Title: Schizosaccharomyces pombe mtr1 – Ribosome quality control complex subunit 2

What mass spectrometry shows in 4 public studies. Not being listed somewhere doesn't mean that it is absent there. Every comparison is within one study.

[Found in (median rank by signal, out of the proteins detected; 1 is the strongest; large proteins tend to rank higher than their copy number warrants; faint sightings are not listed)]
cultured cells [no. 1400 of 2400 (3 studies, 780 to 1400)]

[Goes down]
thiamine (4 h, slp1 repression) vs 0 h — fission yeast p41-nmt1:slp1 cells grown in EMM — 1.7x (n=4)
thiamine (5 h, slp1 repression) vs 0 h — fission yeast p41-nmt1:slp1 cells grown in EMM — 1.8x (n=4)
phosphate-free medium for 12 h vs before starvation — Schizosaccharomyces pombe whole-cell lysates — 1.4x
phosphate-free medium for 24 h vs before starvation — Schizosaccharomyces pombe whole-cell lysates — 1.7x